# CHORDC1, cysteine and histidine-rich domain (CHORD) containing 1, Equus caballus

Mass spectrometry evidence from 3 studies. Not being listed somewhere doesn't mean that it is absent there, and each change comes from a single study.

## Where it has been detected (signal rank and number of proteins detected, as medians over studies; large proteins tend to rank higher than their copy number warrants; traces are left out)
- myofibroblasts | rank 930 of 3200 (1 study)
- right atrium | rank 2900 of 4800 (1 study)
- left atrium | rank 2800 of 4500 (1 study)
- right ventricle | rank 3000 of 4600 (1 study)
- superficial digital flexor tendon | rank 2900 of 4600 (1 study)
- left ventricle | rank 2900 of 4500 (1 study)